## Cricetulus griseus Idh2 Isocitrate dehydrogenase

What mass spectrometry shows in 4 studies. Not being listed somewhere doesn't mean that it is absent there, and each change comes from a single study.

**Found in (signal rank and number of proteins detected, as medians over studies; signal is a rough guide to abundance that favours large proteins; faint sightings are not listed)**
- CHO-K1GS cells  no. 480 of 4700 (1 study)
- CHO-K1 cells  no. 650 of 4400 (3 studies, 490 to 1600)
- CHO cells  no. 500 of 1100 (1 study)

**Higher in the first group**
- concentrated feed (hyperosmolality) vs control medium addition, day 8, in CHO DP-12 cells in fed-batch suspension culture, day 8: 1.6-fold (n=4)